# hil-1, Histone H1.X in Caenorhabditis elegans [Q18336]

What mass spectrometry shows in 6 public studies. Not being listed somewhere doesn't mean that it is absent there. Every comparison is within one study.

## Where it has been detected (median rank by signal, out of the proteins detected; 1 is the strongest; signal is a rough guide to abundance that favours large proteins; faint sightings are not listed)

- dauer larva; #920 of 3100 (1 study)
- young adult; #3200 of 4900 (1 study)

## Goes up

- added Hsp16.2 vs no added chaperone, in insoluble fraction of lysate from non-synchronized hsp-17 deletion Caenorhabditis elegans heated at 37 °C: 2.7-fold (n=4)
- daf-2(e1370) vs wild type, both at day 15 of adulthood, in whole adult C. elegans worms: 5.1-fold (n=4)
- adult day 12 vs adult day 2, both control RNAi, in whole adult Caenorhabditis elegans worms fed E. coli HT115: quantified only in control day 12 (n=5)
- metformin (100 mM) vs untreated, in wild-type worms, in whole wild-type Caenorhabditis elegans worms grown on E. coli: 1.9-fold (n=3)

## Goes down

- L3 larvae (exiting dauer) vs dauer larvae, in whole daf-2(e1370) mutant Caenorhabditis elegans larvae: quantified only in dauer (n=3)
- added Hsp17 vs no added chaperone, in soluble fraction of lysate from non-synchronized hsp-17 deletion Caenorhabditis elegans heated at 37 °C: 1.7-fold (n=4)
- tif-1A RNAi vs control RNAi at adult day 12, in whole adult Caenorhabditis elegans worms fed E. coli HT115: 1.7-fold (n=5)